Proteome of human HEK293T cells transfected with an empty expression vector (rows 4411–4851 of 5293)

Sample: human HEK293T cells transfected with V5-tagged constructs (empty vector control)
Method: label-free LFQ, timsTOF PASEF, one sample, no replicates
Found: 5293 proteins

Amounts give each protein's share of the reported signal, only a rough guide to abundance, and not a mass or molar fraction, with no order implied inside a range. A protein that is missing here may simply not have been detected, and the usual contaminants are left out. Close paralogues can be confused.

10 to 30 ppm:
symbol,accession,protein name
AACS,Q86V21,Acetoacetyl-CoA synthetase
ABHD3,Q8WU67,Phospholipase ABHD3
ABRAXAS2,Q15018,BRISC complex subunit Abraxas 2
ACAD10,Q6JQN1,Acyl-CoA dehydrogenase family member 10
ACBD5,Q5T8D3,Acyl-CoA-binding domain-containing protein 5
ACOX3,O15254,Peroxisomal acyl-coenzyme A oxidase 3
ACTR3B/ACTR3C,Q9P1U1,Actin-related protein 3B
ADAM9,Q13443,Disintegrin and metalloproteinase domain-containing protein 9
ADRM1,Q16186,Proteasomal ubiquitin receptor ADRM1
AGA,P20933,N(4)-(beta-N-acetylglucosaminyl)-L-asparaginase
AGPAT4,Q9NRZ5,1-acyl-sn-glycerol-3-phosphate acyltransferase delta
AKT1,P31749,RAC-alpha serine/threonine-protein kinase
ALAS1,P13196,"5-aminolevulinate synthase, non-specific, mitochondrial"
ALG5,Q9Y673,Dolichyl-phosphate beta-glucosyltransferase
ANAPC10,Q9UM13,Anaphase-promoting complex subunit 10
ANGEL1,Q9UNK9,Protein angel homolog 1
ANKRD50,Q9ULJ7,Ankyrin repeat domain-containing protein 50
ANKRD52,Q8NB46,Serine/threonine-protein phosphatase 6 regulatory ankyrin repeat subunit C
APBB1,O00213,Amyloid beta precursor protein binding family B member 1
APOL2,Q9BQE5,Apolipoprotein L2
APPL2,Q8NEU8,DCC-interacting protein 13-beta
ARF6,P62330,ADP-ribosylation factor 6
ARFGAP2,Q8N6H7,ADP-ribosylation factor GTPase-activating protein 2
ARFGEF1,Q9Y6D6,Brefeldin A-inhibited guanine nucleotide-exchange protein 1
ARHGAP18,Q8N392,Rho GTPase-activating protein 18
ARHGAP19,Q14CB8,Rho GTPase-activating protein 19
ARHGEF7,Q14155,Rho guanine nucleotide exchange factor 7
ARL2BP,Q9Y2Y0,ADP-ribosylation factor-like protein 2-binding protein
ARSB,P15848,Arylsulfatase B
ASAP2,O43150,"Arf-GAP with SH3 domain, ANK repeat and PH domain-containing protein 2"
ASL,P04424,Argininosuccinate lyase
ATL1,Q8WXF7,Atlastin-1
ATXN7L3,Q14CW9,Ataxin-7-like protein 3
AXIN1,O15169,Axin-1
B4GALT1,P15291,"Beta-1,4-galactosyltransferase 1"
BARD1,Q99728,BRCA1-associated RING domain protein 1
BCAP29,Q9UHQ4,B-cell receptor-associated protein 29
BCAS3,Q9H6U6,BCAS3 microtubule associated cell migration factor
BCORL1,Q5H9F3,BCL-6 corepressor-like protein 1
BICD1,Q96G01,Protein bicaudal D homolog 1
BLTP3A,Q6BDS2,Bridge-like lipid transfer protein family member 3A
BORCS6,Q96GS4,BLOC-1-related complex subunit 6
BRAF,P15056,Serine/threonine-protein kinase B-raf
BRD9,Q9H8M2,Bromodomain-containing protein 9
C3orf33,Q6P1S2,Protein C3orf33
C8orf33,Q9H7E9,UPF0488 protein C8orf33
CAMKK2,Q96RR4,Calcium/calmodulin-dependent protein kinase kinase 2
CAPN1,P07384,Calpain-1 catalytic subunit
CARNMT1,Q8N4J0,Carnosine N-methyltransferase
CASK,O14936,Peripheral plasma membrane protein CASK
CASP8AP2,Q9UKL3,CASP8-associated protein 2
CC2D1B,Q5T0F9,Coiled-coil and C2 domain-containing protein 1B
CCDC90B,Q9GZT6,"Coiled-coil domain-containing protein 90B, mitochondrial"
CCM2,Q9BSQ5,Cerebral cavernous malformations 2 protein
CCNA2,P20248,Cyclin-A2
CDC7,O00311,Cell division cycle 7-related protein kinase
CDK16,Q00536,Cyclin-dependent kinase 16
CDKN2AIP,Q9NXV6,CDKN2A-interacting protein
CECR2,Q9BXF3,Chromatin remodeling regulator CECR2
CEP128,Q6ZU80,Centrosomal protein of 128 kDa
CEP55,Q53EZ4,Centrosomal protein of 55 kDa
CEPT1,Q9Y6K0,Choline/ethanolaminephosphotransferase 1
CGN,Q9P2M7,Cingulin
CHCHD5,Q9BSY4,Coiled-coil-helix-coiled-coil-helix domain-containing protein 5
CHEK1,O14757,Serine/threonine-protein kinase Chk1
CHTF18,Q8WVB6,Chromosome transmission fidelity protein 18 homolog
CIT,O14578,Citron Rho-interacting kinase
COMMD1,Q8N668,COMM domain-containing protein 1
CROT,Q9UKG9,Peroxisomal carnitine O-octanoyltransferase
CRTC2,Q53ET0,CREB-regulated transcription coactivator 2
CRYZL1,O95825,Quinone oxidoreductase-like protein 1
CTU1,Q7Z7A3,Cytoplasmic tRNA 2-thiolation protein 1
CXXC1,Q9P0U4,CXXC-type zinc finger protein 1
CYLD,Q9NQC7,Ubiquitin carboxyl-terminal hydrolase CYLD
DCTD,P32321,Deoxycytidylate deaminase
DDB2,Q92466,DNA damage-binding protein 2
DDHD1,Q8NEL9,Phospholipase DDHD1
DDX11/DDX12P/DDX11L8,Q96FC9,ATP-dependent DNA helicase DDX11
DDX28,Q9NUL7,Probable ATP-dependent RNA helicase DDX28
DDX59,Q5T1V6,Probable ATP-dependent RNA helicase DDX59
DENND4C,Q5VZ89,DENN domain-containing protein 4C
DERA,Q9Y315,Deoxyribose-phosphate aldolase
DGLUCY,Q7Z3D6,"D-glutamate cyclase, mitochondrial"
DMAC2L,Q99766,"ATP synthase subunit s, mitochondrial"
DNAJB12,Q9NXW2,DnaJ homolog subfamily B member 12
DNAJC21,Q5F1R6,DnaJ homolog subfamily C member 21
DNAJC6,O75061,Auxilin
DNMBP,Q6XZF7,Dynamin-binding protein
DOLPP1,Q86YN1,Dolichyldiphosphatase 1
EAF1,Q96JC9,ELL-associated factor 1
EDRF1,Q3B7T1,Erythroid differentiation-related factor 1
EEF1AKMT4,P0DPD7,EEF1A lysine methyltransferase 4
EFR3A,Q14156,Protein EFR3 homolog A
EGFR,P00533,Epidermal growth factor receptor
EHD3,Q9NZN3,EH domain-containing protein 3
EHD4,Q9H223,EH domain-containing protein 4
ENOSF1,Q7L5Y1,Mitochondrial enolase superfamily member 1
ENTR1,Q96C92,Endosome-associated-trafficking regulator 1
EPHX2,P34913,Bifunctional epoxide hydrolase 2
ERICH1,Q86X53,Glutamate-rich protein 1
ETNK1,Q9HBU6,Ethanolamine kinase 1
EVI5,O60447,Ecotropic viral integration site 5 protein homolog
EXOG,Q9Y2C4,"Nuclease EXOG, mitochondrial"
EXTL3,O43909,Exostosin-like 3
FAM234A,Q9H0X4,Protein FAM234A
FAM83H,Q6ZRV2,Protein FAM83H
FAR1,Q8WVX9,Fatty acyl-CoA reductase 1
FARS2,O95363,"Phenylalanine--tRNA ligase, mitochondrial"
FASTKD1,Q53R41,"FAST kinase domain-containing protein 1, mitochondrial"
FASTKD3,Q14CZ7,"FAST kinase domain-containing protein 3, mitochondrial"
FASTKD5,Q7L8L6,"FAST kinase domain-containing protein 5, mitochondrial"
FBXO11,Q86XK2,F-box only protein 11
FBXO22,Q8NEZ5,F-box only protein 22
FCF1,Q9Y324,rRNA-processing protein FCF1 homolog
FCHSD2,O94868,F-BAR and double SH3 domains protein 2
FHIP2A,Q5W0V3,FHF complex subunit HOOK interacting protein 2A
FHL3,Q13643,Four and a half LIM domains protein 3
FIBP,O43427,Acidic fibroblast growth factor intracellular-binding protein
FYTTD1,Q96QD9,UAP56-interacting factor
GALT,P07902,Galactose-1-phosphate uridylyltransferase
GAN,Q9H2C0,Gigaxonin
GATAD1,Q8WUU5,GATA zinc finger domain-containing protein 1
GCDH,Q92947,"Glutaryl-CoA dehydrogenase, mitochondrial"
GCLC,P48506,Glutamate--cysteine ligase catalytic subunit
GDAP1,Q8TB36,Ganglioside-induced differentiation-associated protein 1
GFUS,Q13630,GDP-L-fucose synthase
GIT2,Q14161,ARF GTPase-activating protein GIT2
GLCE,O94923,D-glucuronyl C5-epimerase
GNPDA2,Q8TDQ7,Glucosamine-6-phosphate deaminase 2
GOLPH3,Q9H4A6,Golgi phosphoprotein 3
GOLPH3L,Q9H4A5,Golgi phosphoprotein 3-like
GPC4,O75487,Glypican-4
GPC6,Q9Y625,Glypican-6
GPCPD1,Q9NPB8,Glycerophosphocholine phosphodiesterase GPCPD1
GPR89B/GPR89A,P0CG08,Golgi pH regulator B
GPX8,Q8TED1,Probable glutathione peroxidase 8
GSS,P48637,Glutathione synthetase
GTF2H4,Q92759,General transcription factor IIH subunit 4
GTF3A,Q92664,Transcription factor IIIA
GTSF1,Q8WW33,Gametocyte-specific factor 1
HABP4,Q5JVS0,Intracellular hyaluronan-binding protein 4
HAUS7,Q99871,HAUS augmin-like complex subunit 7
HDAC3,O15379,Histone deacetylase 3
HEATR6,Q6AI08,HEAT repeat-containing protein 6
HELLS,Q9NRZ9,Lymphoid-specific helicase
HLA-C,P10321,"HLA class I histocompatibility antigen, C alpha chain"
HOMEZ,Q8IX15,Homeobox and leucine zipper protein Homez
HPS6,Q86YV9,BLOC-2 complex member HPS6
HSPA12A,O43301,Heat shock 70 kDa protein 12A
HUS1,O60921,Checkpoint protein HUS1
IFT172,Q9UG01,Intraflagellar transport protein 172 homolog
IFT25,Q9Y547,Intraflagellar transport protein 25 homolog
IRF2BPL,Q9H1B7,Probable E3 ubiquitin-protein ligase IRF2BPL
ITGA2,P17301,Integrin alpha-2
ITGAV,P06756,Integrin alpha-V
ITSN1,Q15811,Intersectin-1
JADE3,Q92613,Protein Jade-3
JPH1,Q9HDC5,Junctophilin-1
KAT2A,Q92830,Histone acetyltransferase KAT2A
KATNB1,Q9BVA0,Katanin p80 WD40 repeat-containing subunit B1
KDM4D,Q6B0I6,Lysine-specific demethylase 4D
KDM5A,P29375,Lysine-specific demethylase 5A
KEAP1,Q14145,Kelch-like ECH-associated protein 1
KIAA1671,Q9BY89,Uncharacterized protein KIAA1671
KIAA2013,Q8IYS2,Uncharacterized protein KIAA2013
KIF13B,Q9NQT8,Kinesin-like protein KIF13B
KIF5C,O60282,Kinesin heavy chain isoform 5C
KIRREL1,Q96J84,Kin of IRRE-like protein 1
KLHDC4,Q8TBB5,Kelch domain-containing protein 4
KMT2D,O14686,Histone-lysine N-methyltransferase 2D
L3MBTL3,Q96JM7,Lethal(3)malignant brain tumor-like protein 3
LARP1B,Q659C4,La-related protein 1B
LGALS1,P09382,Galectin-1
LGMN,Q99538,Legumain
LONP2,Q86WA8,"Lon protease homolog 2, peroxisomal"
LRCH3,Q96II8,DISP complex protein LRCH3
LRP1,Q07954,Prolow-density lipoprotein receptor-related protein 1
LRRC20,Q8TCA0,Leucine-rich repeat-containing protein 20
LRRC42,Q9Y546,Leucine-rich repeat-containing protein 42
LRRC8C,Q8TDW0,Volume-regulated anion channel subunit LRRC8C
MAD2L1,Q13257,Mitotic spindle assembly checkpoint protein MAD2A
MALSU1,Q96EH3,Mitochondrial assembly of ribosomal large subunit protein 1
MALT1,Q9UDY8,Mucosa-associated lymphoid tissue lymphoma translocation protein 1
MAN2A1,Q16706,Alpha-mannosidase 2
MAOA,P21397,Amine oxidase [flavin-containing] A
MAP1A,P78559,Microtubule-associated protein 1A
MAP3K20,Q9NYL2,Mitogen-activated protein kinase kinase kinase 20
MBD2,Q9UBB5,Methyl-CpG-binding domain protein 2
MCAM,P43121,Cell surface glycoprotein MUC18
MCM8,Q9UJA3,DNA helicase MCM8
MCRS1,Q96EZ8,Microspherule protein 1
MECP2,P51608,Methyl-CpG-binding protein 2
MED11,Q9P086,Mediator of RNA polymerase II transcription subunit 11
MED16,Q9Y2X0,Mediator of RNA polymerase II transcription subunit 16
MELK,Q14680,Maternal embryonic leucine zipper kinase
METTL17,Q9H7H0,"Ribosome assembly protein METTL17, mitochondrial"
MFF,Q9GZY8,Mitochondrial fission factor
MFN2,O95140,Mitofusin-2
MGRN1,O60291,E3 ubiquitin-protein ligase MGRN1
MIDEAS,Q6PJG2,Mitotic deacetylase-associated SANT domain protein
MINDY3,Q9H8M7,Ubiquitin carboxyl-terminal hydrolase MINDY-3
MOCS2,O96007,Molybdopterin synthase catalytic subunit
MRC2,Q9UBG0,C-type mannose receptor 2
MRFAP1/MRFAP1L1,Q9Y605,MORF4 family-associated protein 1
MRPL24,Q96A35,Large ribosomal subunit protein uL24m
MRPL43,Q8N983,Large ribosomal subunit protein mL43
MRPS18C,Q9Y3D5,Small ribosomal subunit protein bS18m
MSL1,Q68DK7,Male-specific lethal 1 homolog
MSRA,Q9UJ68,Mitochondrial peptide methionine sulfoxide reductase
MSRB2,Q9Y3D2,"Methionine-R-sulfoxide reductase B2, mitochondrial"
MT-ND4,P03905,NADH-ubiquinone oxidoreductase chain 4
MTFP1,Q9UDX5,Mitochondrial fission process protein 1
MTFR1,Q15390,Mitochondrial fission regulator 1
MTIF2,P46199,"Translation initiation factor IF-2, mitochondrial"
MTMR14,Q8NCE2,"Phosphatidylinositol-3,5-bisphosphate 3-phosphatase MTMR14"
MTMR2,Q13614,"Phosphatidylinositol-3,5-bisphosphate 3-phosphatase MTMR2"
MTMR9,Q96QG7,Myotubularin-related protein 9
MTRR,Q9UBK8,Methionine synthase reductase
MVD,P53602,Diphosphomevalonate decarboxylase
MYSM1,Q5VVJ2,Deubiquitinase MYSM1
NBEAL1,Q6ZS30,Neurobeachin-like protein 1
NDUFB5,O43674,"NADH dehydrogenase [ubiquinone] 1 beta subcomplex subunit 5, mitochondrial"
NEDD4,P46934,E3 ubiquitin-protein ligase NEDD4
NEK4,P51957,Serine/threonine-protein kinase Nek4
NELFE,P18615,Negative elongation factor E
NEU1,Q99519,Sialidase-1
NFAT5,O94916,Nuclear factor of activated T-cells 5
NFATC1,O95644,"Nuclear factor of activated T-cells, cytoplasmic 1"
NFATC2IP,Q8NCF5,NFATC2-interacting protein
NFIC,P08651,Nuclear factor 1 C-type
NFKB2,Q00653,Nuclear factor NF-kappa-B p100 subunit
NLRX1,Q86UT6,NLR family member X1
NME3,Q13232,Nucleoside diphosphate kinase 3
NR2C1,P13056,Nuclear receptor subfamily 2 group C member 1
NR2C2AP,Q86WQ0,Nuclear receptor 2C2-associated protein
NR3C1,P04150,Glucocorticoid receptor
NSD3,Q9BZ95,Histone-lysine N-methyltransferase NSD3
NSL1,Q96IY1,Kinetochore-associated protein NSL1 homolog
NSMCE1,Q8WV22,Non-structural maintenance of chromosomes element 1 homolog
OCLN,Q16625,Occludin
ODF2,Q5BJF6,Outer dense fiber protein 2
OGDHL,Q9ULD0,"2-oxoglutarate dehydrogenase-like, mitochondrial"
ORC1,Q13415,Origin recognition complex subunit 1
OSGEPL1,Q9H4B0,"tRNA N6-adenosine threonylcarbamoyltransferase, mitochondrial"
OTULIN,Q96BN8,Ubiquitin thioesterase otulin
OVCA2,Q8WZ82,Esterase OVCA2
PAAF1,Q9BRP4,Proteasomal ATPase-associated factor 1
PAGR1,Q9BTK6,PAXIP1-associated glutamate-rich protein 1
PALM2AKAP2,Q9Y2D5,PALM2-AKAP2 fusion protein
PCNT,O95613,Pericentrin
PDZD8,Q8NEN9,PDZ domain-containing protein 8
PGS1,Q32NB8,"CDP-diacylglycerol--glycerol-3-phosphate 3-phosphatidyltransferase, mitochondrial"
PHKB,Q93100,Phosphorylase b kinase regulatory subunit beta
PI4K2A,Q9BTU6,Phosphatidylinositol 4-kinase type 2-alpha
PIKFYVE,Q9Y2I7,1-phosphatidylinositol 3-phosphate 5-kinase
PKMYT1,Q99640,Membrane-associated tyrosine- and threonine-specific cdc2-inhibitory kinase
PLEKHA5,Q9HAU0,Pleckstrin homology domain-containing family A member 5
PMF1,Q6P1K2,Polyamine-modulated factor 1
PNO1,Q9NRX1,RNA-binding protein PNO1
PNPLA4,P41247,Patatin-like phospholipase domain-containing protein 4
POLE2,P56282,DNA polymerase epsilon subunit 2
POLG2,Q9UHN1,DNA polymerase subunit gamma-2
POMGNT2,Q8NAT1,"Protein O-linked-mannose beta-1,4-N-acetylglucosaminyltransferase 2"
PPFIBP1,Q86W92,Liprin-beta-1
PPL,O60437,Periplakin
PPM1A,P35813,Protein phosphatase 1A
PPP1R21,Q6ZMI0,Protein phosphatase 1 regulatory subunit 21
PRDM10,Q9NQV6,PR domain zinc finger protein 10
PRDM2,Q13029,PR domain zinc finger protein 2
PRKAA2,P54646,5'-AMP-activated protein kinase catalytic subunit alpha-2
PRKAR2B,P31323,cAMP-dependent protein kinase type II-beta regulatory subunit
PRKD3,O94806,Serine/threonine-protein kinase D3
PTPRA,P18433,Receptor-type tyrosine-protein phosphatase alpha
PTPRG,P23470,Receptor-type tyrosine-protein phosphatase gamma
PTPRS,Q13332,Receptor-type tyrosine-protein phosphatase S
PUDP,Q08623,Pseudouridine-5'-phosphatase
PUM2,Q8TB72,Pumilio homolog 2
PUS7L,Q9H0K6,Pseudouridylate synthase PUS7L
PYM1,Q9BRP8,Partner of Y14 and mago
QNG1,Q5T6V5,Queuosine 5'-phosphate N-glycosylase/hydrolase
R3HCC1,Q9Y3T6,R3H and coiled-coil domain-containing protein 1
R3HCC1L,Q7Z5L2,Coiled-coil domain-containing protein R3HCC1L
RAB11FIP5,Q9BXF6,Rab11 family-interacting protein 5
RAB23,Q9ULC3,Ras-related protein Rab-23
RAB5A,P20339,Ras-related protein Rab-5A
RABGAP1L,Q5R372,Rab GTPase-activating protein 1-like
RABGEF1,Q9UJ41,Rab5 GDP/GTP exchange factor
RABL6,Q3YEC7,Rab-like protein 6
RAD51,Q06609,DNA repair protein RAD51 homolog 1
RAD51C,O43502,DNA repair protein RAD51 homolog 3
RALA,P11233,Ras-related protein Ral-A
RAPGEF6,Q8TEU7,Rap guanine nucleotide exchange factor 6
RASAL2,Q9UJF2,Ras GTPase-activating protein nGAP
RBFA,Q8N0V3,"Putative ribosome-binding factor A, mitochondrial"
RBM33,Q96EV2,RNA-binding protein 33
RBM7,J3KPD3,RNA-binding protein 7
RC3H2,Q9HBD1,Roquin-2
RCHY1,Q96PM5,RING finger and CHY zinc finger domain-containing protein 1
RCOR3,Q9P2K3,REST corepressor 3
RELL1,Q8IUW5,RELT-like protein 1
RER1,O15258,Protein RER1
RIDA,P52758,2-iminobutanoate/2-iminopropanoate deaminase
RIOK3,O14730,Serine/threonine-protein kinase RIO3
RIPK2,O43353,Receptor-interacting serine/threonine-protein kinase 2
RIPOR1,Q6ZS17,Rho family-interacting cell polarization regulator 1
RLIG1,Q8N999,RNA ligase 1
RNF138,Q8WVD3,E3 ubiquitin-protein ligase RNF138
RNF213,Q63HN8,E3 ubiquitin-protein ligase RNF213
RPIA,P49247,Ribose-5-phosphate isomerase
RPL13,P26373,Large ribosomal subunit protein eL13
RPUSD3,Q6P087,Mitochondrial mRNA pseudouridine synthase RPUSD3
RRAGA/RRAGB,Q7L523,Ras-related GTP-binding protein A
RRAGC,Q9HB90,Ras-related GTP-binding protein C
RRN3,Q9NYV6,RNA polymerase I-specific transcription initiation factor RRN3
RUFY2,Q8WXA3,RUN and FYVE domain-containing protein 2
RUSF1,Q96GQ5,RUS family member 1
RWDD3,Q9Y3V2,RWD domain-containing protein 3
RXRB/RXRA/RXRG,P28702,Retinoic acid receptor RXR-beta
RYBP,Q8N488,RING1 and YY1-binding protein
SALL2,Q9Y467,Sal-like protein 2
SAV1,Q9H4B6,Protein salvador homolog 1
SBNO1,A3KN83,Protein strawberry notch homolog 1
SCAP,Q12770,Sterol regulatory element-binding protein cleavage-activating protein
SCML1,Q9UN30,Sex comb on midleg-like protein 1
SESN2,P58004,Sestrin-2
SETX,Q7Z333,Probable helicase senataxin
SFMBT1,Q9UHJ3,Scm-like with four MBT domains protein 1
SGSH,P51688,N-sulphoglucosamine sulphohydrolase
SH3BGRL,O75368,Adapter SH3BGRL
SIKE1,Q9BRV8,Suppressor of IKBKE 1
SIN3B,O75182,Paired amphipathic helix protein Sin3b
SIPA1L1,O43166,Signal-induced proliferation-associated 1-like protein 1
SIPA1L3,O60292,Signal-induced proliferation-associated 1-like protein 3
SIRT1,Q96EB6,NAD-dependent protein deacetylase sirtuin-1
SLAIN1,Q8ND83,SLAIN motif-containing protein 1
SLC25A17,O43808,Peroxisomal membrane protein PMP34
SLC25A32,Q9H2D1,Solute carrier family 25 member 32
SLC26A2,P50443,Sulfate transporter
SLC27A3,Q5K4L6,Long-chain fatty acid transport protein 3
SLC41A3,Q96GZ6,Solute carrier family 41 member 3
SLC9A1,P19634,Sodium/hydrogen exchanger 1
SMCR8,Q8TEV9,Guanine nucleotide exchange protein SMCR8
SMYD3,Q9H7B4,Histone-lysine N-methyltransferase SMYD3
SNRNP35,Q16560,U11/U12 small nuclear ribonucleoprotein 35 kDa protein
SP1,P08047,Transcription factor Sp1
SP3,Q02447,Transcription factor Sp3
SPAG5,Q96R06,Sperm-associated antigen 5
SPG11,Q96JI7,Spatacsin
SPOP,O43791,Speckle-type POZ protein
SQSTM1,Q13501,Sequestosome-1
SREK1,Q8WXA9,Splicing regulatory glutamine/lysine-rich protein 1
STAM2,O75886,Signal transducing adapter molecule 2
STK38,Q15208,Serine/threonine-protein kinase 38
STK38L,Q9Y2H1,Serine/threonine-protein kinase 38-like
STX6,O43752,Syntaxin-6
SUGCT,Q9HAC7,Succinyl-CoA:glutarate CoA-transferase
TACC1,O75410,Transforming acidic coiled-coil-containing protein 1
TADA3,O75528,Transcriptional adapter 3
TAF1/TAF1L,P21675,Transcription initiation factor TFIID subunit 1
TAF2,Q6P1X5,Transcription initiation factor TFIID subunit 2
TAF9/TAF9B,Q16594,Transcription initiation factor TFIID subunit 9
TANC1,Q9C0D5,Protein TANC1
TANGO6,Q9C0B7,Transport and Golgi organization protein 6 homolog
TBC1D5,Q92609,TBC1 domain family member 5
TBCC,Q15814,Tubulin-specific chaperone C
TCP11L1,Q9NUJ3,T-complex protein 11-like protein 1
TDP2,O95551,Tyrosyl-DNA phosphodiesterase 2
TEAD1/TEAD3,P28347,Transcriptional enhancer factor TEF-1
TFDP1,Q14186,Transcription factor Dp-1
TGS1,Q96RS0,Trimethylguanosine synthase
THG1L,Q9NWX6,Probable tRNA(His) guanylyltransferase
TIPIN,Q9BVW5,TIMELESS-interacting protein
TLN2,Q9Y4G6,Talin-2
TMEM106B,Q9NUM4,Transmembrane protein 106B
TMEM126B,Q8IUX1,"Complex I assembly factor TMEM126B, mitochondrial"
TMEM161A,Q9NX61,Transmembrane protein 161A
TMEM259,Q4ZIN3,Membralin
TMEM68,Q96MH6,DGAT1/2-independent enzyme synthesizing storage lipids
TNFRSF10B,O14763,Tumor necrosis factor receptor superfamily member 10B
TNRC6C,Q9HCJ0,Trinucleotide repeat-containing gene 6C protein
TPPP3,Q9BW30,Tubulin polymerization-promoting protein family member 3
TPST1,O60507,Protein-tyrosine sulfotransferase 1
TRABD,Q9H4I3,TraB domain-containing protein
TRAF6,Q9Y4K3,TNF receptor-associated factor 6
TRAPPC5,Q8IUR0,Trafficking protein particle complex subunit 5
TRIO,O75962,Triple functional domain protein
TRIOBP,Q9H2D6,TRIO and F-actin-binding protein
TRMT61B,Q9BVS5,"tRNA (adenine(58)-N(1))-methyltransferase, mitochondrial"
TTC7B,Q86TV6,Tetratricopeptide repeat protein 7B
TUBGCP4,Q9UGJ1,Gamma-tubulin complex component 4
TWNK,Q96RR1,Twinkle mtDNA helicase
TYMS,P04818,Thymidylate synthase
UBE2E2/UBE2E1/UBE2E3,Q96LR5,Ubiquitin-conjugating enzyme E2 E2
UBE2Z,Q9H832,Ubiquitin-conjugating enzyme E2 Z
UBXN6,Q9BZV1,UBX domain-containing protein 6
UCKL1,Q9NWZ5,Uridine-cytidine kinase-like 1
ULBP3,Q9BZM4,UL16-binding protein 3
UNG,P13051,Uracil-DNA glycosylase
URGCP,Q8TCY9,Up-regulator of cell proliferation
USP42,Q9H9J4,Ubiquitin carboxyl-terminal hydrolase 42
USP8,P40818,Ubiquitin carboxyl-terminal hydrolase 8
VAMP3,Q15836,Vesicle-associated membrane protein 3
VIPAS39,Q9H9C1,Spermatogenesis-defective protein 39 homolog
VPS26B,Q4G0F5,Vacuolar protein sorting-associated protein 26B
VPS39,Q96JC1,Vam6/Vps39-like protein
VPS41,P49754,Vacuolar protein sorting-associated protein 41 homolog
VPS53,Q5VIR6,Vacuolar protein sorting-associated protein 53 homolog
VTI1A,Q96AJ9,Vesicle transport through interaction with t-SNAREs homolog 1A
WASF3,Q9UPY6,Actin-binding protein WASF3
WDR35,Q9P2L0,WD repeat-containing protein 35
WDR47,O94967,WD repeat-containing protein 47
WDR62,O43379,WD repeat-containing protein 62
WDR76,Q9H967,WD repeat-containing protein 76
WEE1,P30291,Wee1-like protein kinase
WFS1,O76024,Wolframin
WLS,Q5T9L3,Protein wntless homolog
WRN,Q14191,Bifunctional 3'-5' exonuclease/ATP-dependent helicase WRN
WWOX,Q9NZC7,WW domain-containing oxidoreductase
WWP2,O00308,NEDD4-like E3 ubiquitin-protein ligase WWP2
XPR1,Q9UBH6,Solute carrier family 53 member 1
XXYLT1,Q8NBI6,Xyloside xylosyltransferase 1
ZBTB24,O43167,Zinc finger and BTB domain-containing protein 24
ZBTB39,O15060,Zinc finger and BTB domain-containing protein 39
ZBTB48,P10074,Zinc finger and BTB domain-containing protein 48
ZCCHC12/ZCCHC18,Q6PEW1,Zinc finger CCHC domain-containing protein 12
ZCCHC7,Q8N3Z6,Zinc finger CCHC domain-containing protein 7
ZDHHC17,Q8IUH5,Palmitoyltransferase ZDHHC17
ZFX/ZFY,P17010,Zinc finger X-chromosomal protein
ZFYVE1,Q9HBF4,Zinc finger FYVE domain-containing protein 1
ZHX3,Q9H4I2,Zinc fingers and homeoboxes protein 3
ZIC2,O95409,Zinc finger protein ZIC 2
ZNF121,P58317,Zinc finger protein 121
ZNF131,P52739,Zinc finger protein 131
ZNF184,Q99676,Zinc finger protein 184
ZNF451,Q9Y4E5,E3 SUMO-protein ligase ZNF451
ZNF462,Q96JM2,Zinc finger protein 462
ZNF646,O15015,Zinc finger protein 646
ZNF687,Q8N1G0,Zinc finger protein 687
ZNF711,Q9Y462,Zinc finger protein 711
ZNF800,Q2TB10,Zinc finger protein 800
ZWINT,O95229,Outer kinetochore KNL1 complex subunit ZWINT